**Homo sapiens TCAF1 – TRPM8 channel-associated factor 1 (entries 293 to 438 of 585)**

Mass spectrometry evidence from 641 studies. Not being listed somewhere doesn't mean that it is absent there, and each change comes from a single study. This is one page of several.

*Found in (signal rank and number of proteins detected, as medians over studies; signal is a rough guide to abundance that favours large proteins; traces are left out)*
* Hs 578T cells; rank 3300 of 5500 (1 study)
* cultured breast cell line; rank 3700 of 6900 (1 study)
* differentiated neural progenitor cells; rank 3500 of 5900 (1 study)
* CA1 region of hippocampus; rank 3300 of 5300 (1 study)
* COR-L24 cells; rank 4200 of 8500 (1 study)
* gastric cancer cell lines; rank 4000 of 7500 (1 study)
* HL-60 cells; rank 3500 of 5900 (1 study)
* U937 cells; rank 3900 of 7300 (1 study)
* T-ALL cells; rank 4000 of 7500 (1 study)
* cortical organoids; rank 3400 of 5400 (2 studies, 3000 to 3800)
* Jurkat cells; rank 4200 of 8100 (4 studies, 2900 to 5000)
* GP2d cells; rank 3800 of 6700 (1 study)
* entorhinal cortex; rank 3200 of 4800 (1 study)
* dermal fibroblasts; rank 3600 of 5900 (5 studies, 2200 to 4300)
* H9 embryonic stem cells; rank 3200 of 4600 (1 study)
* pancreatic tumor; rank 4300 of 8200 (2 studies, 3500 to 5100)
* jejunal enteroids; rank 3900 of 6700 (1 study)
* LS174T cells; rank 3200 of 4700 (2 studies, 2300 to 4200)
* KM12SM cells; rank 3900 of 6700 (1 study)
* stem cell-derived cerebral organoids; rank 3500 of 5600 (1 study)
* retinal pigment epithelium; rank 4000 of 7100 (1 study)
* BT40 cells; rank 3200 of 4600 (1 study)
* U1 cells (Homo sapiens with Human immunodeficiency virus 1); rank 3800 of 6400 (1 study)
* cancer cell lines; rank 4000 of 6900 (2 studies, 3200 to 4800)
* Calu-3 cells (Homo sapiens with Severe acute respiratory syndrome coronavirus 2); rank 4100 of 7400 (3 studies, 2300 to 5100)
* LS180 cells; rank 5100 of 11000 (1 study)
* substantia nigra; rank 3400 of 5000 (2 studies, 3400 to 3500)
* liver spheroids; rank 3800 of 5900 (1 study)
* OE33 cells; rank 3600 of 5500 (1 study)
* A549-hACE2 cells (Homo sapiens with Severe acute respiratory syndrome coronavirus 2); rank 4000 of 6700 (1 study)
* KBM-7 cells; rank 4300 of 7500 (1 study)
* A375R cells; rank 3700 of 5600 (1 study)
* SW1463 cells; rank 4600 of 8600 (1 study)
* NCI-H1568 cells; rank 4200 of 7200 (1 study)
* endothelial colony forming cells; rank 4500 of 8300 (1 study)
* DKFZ-BT40 cells; rank 3700 of 5600 (1 study)
* colorectal cancer organoids; rank 4000 of 6300 (2 studies, 3900 to 4100)
* HEK293T cells (Homo sapiens with Severe acute respiratory syndrome coronavirus 2); rank 3600 of 5200 (1 study)
* A549-hACE2 cells; rank 4100 of 6700 (1 study)
* colon cancer cells; rank 4000 of 6100 (1 study)
* SKM-1 cells; rank 3900 of 6000 (1 study)
* pancreas; rank 4000 of 6200 (1 study)
* PANC-1 cells; rank 4400 of 7200 (4 studies, 3300 to 5400)
* THP-1 cells; rank 4000 of 6100 (2 studies, 3900 to 4200)
* iPSC-derived cardiomyocytes; rank 4200 of 6500 (3 studies, 2400 to 4900)
* proximal tubular epithelial cells; rank 4200 of 6400 (1 study)
* induced hepatocytes; rank 4000 of 5900 (1 study)
* TEX cells; rank 4300 of 6800 (1 study)
* SKOV3-IP1 cells; rank 4200 of 6300 (1 study)
* articular chondrocytes; rank 4500 of 7200 (1 study)
* EBC-1 cells; rank 4400 of 7100 (1 study)
* mobilized peripheral blood CD34+ cells; rank 4800 of 8300 (1 study)
* ovarian tumor; rank 4800 of 8100 (2 studies, 3800 to 5800)
* colon goblet cells; rank 4400 of 6800 (1 study)
* MD55A3 cells; rank 4700 of 7700 (1 study)
* colorectal tumor; rank 5400 of 10000 (1 study)
* SEM cells; rank 4900 of 8100 (1 study)
* hippocampal graft (Homo sapiens with Mus musculus); rank 4700 of 7600 (1 study)
* iPSC-derived retinal pigment epithelium; rank 4700 of 7600 (1 study)
* prostate cancer organoids; rank 4600 of 7100 (1 study)
* metastatic pancreatic ductal adenocarcinoma tumor; rank 4600 of 7000 (1 study)
* OVCAR-8 cells; rank 4500 of 6600 (1 study)
* patient-derived tumoroids; rank 4500 of 6600 (1 study)
* NCI-H660 cells; rank 5400 of 9500 (1 study)
* lung; rank 5500 of 9800 (2 studies, 5000 to 6100)
* trophectoderm-like cells; rank 5200 of 8600 (1 study)
* N/TERT-1 keratinocytes; rank 4700 of 6900 (1 study)
* synovial membrane; rank 4700 of 7000 (1 study)
* NCI-H929 cells; rank 5700 of 8500 (1 study)
* iPSC-derived macrophages; rank 5900 of 9100 (1 study)
* PSN1 cells; rank 6100 of 8900 (1 study)

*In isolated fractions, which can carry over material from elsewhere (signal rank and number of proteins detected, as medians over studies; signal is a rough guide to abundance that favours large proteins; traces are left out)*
* Expi293F cells, extracellular vesicles; rank 160 of 2900 (1 study)
* SHEP21N cells, membranes; rank 530 of 3200 (1 study)
* K562 cells, lysosomal insoluble fraction; rank 590 of 3600 (1 study)
* Huh7 cells, cytoplasm; rank 1000 of 5700 (1 study)
* K562 cells, lysosomes; rank 1000 of 3700 (1 study)
* LNCaP cells, extracellular vesicles; rank 1100 of 3800 (1 study)
* PC-3 cells, extracellular vesicles; rank 1000 of 3600 (1 study)
* fibroblasts, cytosol; rank 1400 of 6100 (1 study)
* IMR-90 cells, insoluble fraction; rank 1600 of 7300 (1 study)
* fibroblasts, cytosol (Homo sapiens with Murine respirovirus); rank 1500 of 5900 (1 study)
* foreskin fibroblasts, cytoplasm; rank 1500 of 5900 (1 study)
* angular gyrus, sarkosyl-insoluble fraction; rank 1900 of 7500 (1 study)

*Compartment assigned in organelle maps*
* ribosome (UniProt gives cell membrane); iNeurons

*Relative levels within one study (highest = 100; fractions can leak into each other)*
* central nervous system cancer cell lines 100, soft tissue cancer cell lines 89, kidney cancer cell lines 87, liver cancer cell lines 82, down to stomach cancer cell lines 48
* LCC2 cells 100, HCC1187 cells 98, MCF7 cells 85, HCC1954 cells 81, down to HCC1937 cells 48
* MDA-MB-453 cells 100, HCC2157 cells 81, MDA-MB-231 cells 75, MDA-MB-468 cells 74, down to SUM185PE cells 50
* embryoid bodies 100, foreskin fibroblasts 62, induced pluripotent stem cells 40
* RKO cells 100, HT-29 cells 45, induced pluripotent stem cells 41
* RS4;11 cells 100, NB4 cells 54, SKM-1 cells 35, HL-60 cells 21, down to UT-7 cells 2
* SH-4 cells 100, G-361 cells 99, SK-MEL-1 cells 97, SK-MEL-3 cells 60, down to A375 cells 38
* PEER cells 100, MOLT-4 cells 99, RPMI-8402 cells 95, PF-382 cells 82, down to MN-60 cells 27
* TT cells 100, SU.86.86 cells 41, COR-L24 cells 41, KYSE-270 cells 39
* HEK293T cells 100, SK-N-AS cells 91, CAL-33 cells 33, Jurkat cells 19
* HEK293T cells 100, RPE1 cells 58, HCT116 cells 46, U2OS cells 31
* HuH-6 cells 100, Huh7 cells 87, Hep3B cells 59, HuH-1 cells 47, down to SNU-182 cells 8
* A431 cells 100, SK-MEL-147 cells 95, BLM cells 94, SK-MEL-2 cells 93, down to Jurkat cells 32
* HPAC cells 100, Panc 10.05 cells 62, AsPC-1 cells 57, MIA PaCa-2 cells 57, down to PANC-1 cells 37
* MCF7 cells 100, K562 cells 55, HepG2 cells 47, LNCaP cells 46, down to Jurkat cells 6
* Huh-6 cells 100, Huh7 cells 87, Hep3B cells 59, HuH-1 cells 47, down to SNU-182 cells 8
* ES-2 cells 100, IGROV1 cells 44, OVSAHO cells 41, NIH:OVCAR-3 cells 30, down to JHOC-5 cells 7
* K562 cells 100, MOLM-16 cells 38, NOMO-1 cells 12
* fractions of HEK293T cells: whole 100, microsomes 87, REEP5-positive ER membrane vesicles 48

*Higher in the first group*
* 22Rv1 prostate cancer cells vs benign RWPE-1 cells, both in MEM, in human 22Rv1 prostate cancer cells vs human RWPE-1 benign prostate epithelial cells: 3.2× (n=3)
* BRAF-inhibitor-resistant A375R vs parental A375, both DMSO-treated, in BRAF-inhibitor-resistant human A375R melanoma cells selected with PLX4032 vs human A375 melanoma cells: 1.8× (n=4)
* adrenocortical tumour vs normal adrenal tissue, in adrenal gland tissue from children: 1.7× (n=32)
* osteogenic induction for 14 days vs growth medium (day 0), mock control cells, in human ASC/TERT1 adipose-derived mesenchymal stem cells carrying an empty vector: 1.9× (n=3)
* EBV infection (4 days) vs uninfected, in primary B cells isolated from human peripheral blood and cultured: 1.7× (n=3)
* EBV infection (7 days) vs uninfected, in primary B cells isolated from human peripheral blood and cultured: 1.6× (n=3)
* EBV infection (14 days) vs uninfected, in primary B cells isolated from human peripheral blood and cultured: 1.5× (n=3)
* anoxia vs 20% oxygen, in cultured human bone marrow mesenchymal stem cells: 1.9× (n=3)
* triple-negative breast tumor vs matched adjacent non-tumor tissue, in surgically resected breast tissue from patients with triple-negative breast cancer: 1.7× (n=9)
* cortical organoids (BrainPhys medium) vs undifferentiated iPSCs, in 10-week cortical organoids differentiated from human induced pluripotent stem cells vs human induced pluripotent stem cells (UCLiOO017-A-1 line): 2.2× (n=3)
* embryoid bodies vs iPSCs, in embryoid bodies differentiated from human hi12 iPSCs vs human hi12 induced pluripotent stem cells: 2.3× (n=3)
* 5 µM FRB44 vs untreated, in patient-derived GNS166 glioma stem cells cultured as adherent neural stem cell cultures: 1.5× (n=4)
* 5 µM FRB56 vs untreated, in patient-derived GNS166 glioma stem cells cultured as adherent neural stem cell cultures: 1.6× (n=4)
* heat shock vs control, in crude chromatin fraction of human HEK293 cells: 1.8× (n=3)
* heat shock followed by recovery vs control, in crude chromatin fraction of human HEK293 cells: 1.5× (n=3)
* Httex1 72Q-GFP vs GFP alone, in urea-soluble insoluble fraction of human HEK293 cells transfected with huntingtin exon 1 constructs: 4.8× (n=3)
* MG132 vs untreated, in wild type, in mitochondria isolated from human HEK293 cells: 2× (n=3)
* alternative oxidase expression vs none, in COX4I1/COX4I2 knockout cells, in human HEK293 cells: 3.4× (n=3, technical repeats)
* AOX expression in COX6B1 knockout vs COX6B1 knockout, in human HEK293 cells: 1.7× (n=3)
* MLN4924 (2 µM, 24 h) vs DMSO, in human HEK293T cells: 1.5× (n=3)
* MG132 vs DMSO in cysteine-free medium, in human HEK293T cells: 3.2× (n=4)
* MG132 (from 2 h after infection) vs no MG132, in vaccinia virus infection at 12 h, in human HFFF-TERT fibroblasts: 1.4× (n=3)
* induced hepatocytes vs iPSCs, both control, in induced hepatocytes differentiated from human iPSCs in culture vs human induced pluripotent stem cells: 2.1× (n=5)
* Ngn2-induced neurons (18 days) vs hiPSCs, in human hiPSC-derived Ngn2-induced neurons vs human hiPSCs: 3.9× (n=2)
* day 1 vs day 0 of neuronal differentiation, in H9 human embryonic stem cells differentiating into induced neurons by NGN2 induction: 1.9× (n=2)
* day 2 vs day 0 of neuronal differentiation, in H9 human embryonic stem cells differentiating into induced neurons by NGN2 induction: 2.8× (n=2)
* day 4 vs day 0 of neuronal differentiation, in H9 human embryonic stem cells differentiating into induced neurons by NGN2 induction: 2.2× (n=2)
* day 6 vs day 0 of neuronal differentiation, in H9 human embryonic stem cells differentiating into induced neurons by NGN2 induction: 2.6× (n=2); this study has 3 more such comparisons
* 9 days of differentiation vs undifferentiated iPSCs, in human iPSC-derived NGN2-induced glial-free excitatory neurons (igNeurons) differentiated from iPSCs: 2.8× (n=3)
* day 40 neurons vs undifferentiated iPSCs, in human iPSC-derived NGN2-induced glial-free excitatory neurons (igNeurons) differentiated from iPSCs: 2× (n=3)
* day 7 of neuronal induction vs undifferentiated iPSCs, in human iPSC-derived cells carrying doxycycline-inducible NGN2, cultured feeder-free: 6.9× (n=3)
* day 14 of neuronal induction vs undifferentiated iPSCs, in human iPSC-derived cells carrying doxycycline-inducible NGN2, cultured feeder-free: 6.6× (n=3)
* day 17 of differentiation vs day 0, in human induced pluripotent stem cells differentiated into keratinocytes in culture: 2.2× (n=5)
* day 3 of neuronal differentiation vs undifferentiated iPSCs, in human KOLF2.1J iPSCs differentiated into neurons in culture: 2.9× (n=5)
* day 7 of neuronal differentiation vs undifferentiated iPSCs, in human KOLF2.1J iPSCs differentiated into neurons in culture: 3.8× (n=5)
* day 10 of neuronal differentiation vs undifferentiated iPSCs, in human KOLF2.1J iPSCs differentiated into neurons in culture: 3.8× (n=5)
* day 14 of neuronal differentiation vs undifferentiated iPSCs, in human KOLF2.1J iPSCs differentiated into neurons in culture: 3.8× (n=5); this study has 2 more such comparisons
* day 3 vs day 0 of doxycycline-induced NGN3 differentiation, in human NGN3-inducible iPSC-derived neurons (NGN3m line) differentiated in culture: quantified only in Day 3 (n=3)
* day 5 vs day 0 of doxycycline-induced NGN3 differentiation, in human NGN3-inducible iPSC-derived neurons (NGN3m line) differentiated in culture: quantified only in Day 5 (n=3)
* day 5 vs day 3 of doxycycline-induced NGN3 differentiation, in human NGN3-inducible iPSC-derived neurons (NGN3m line) differentiated in culture: 2.2× (n=3)
* day 13 of differentiation vs day 0 iPSCs, in human Ff-I01 iPSCs differentiated into hepatocyte-like cells in 2D culture: 1.4× (n=3)
* day 21 of differentiation vs day 0 iPSCs, in human Ff-I01 iPSCs differentiated into hepatocyte-like cells in 2D culture: 4.4× (n=3)
* chronic BRAF-inhibitor resistant vs parental, both DMSO-treated, in human K029A melanoma cells: 1.5× (n=3)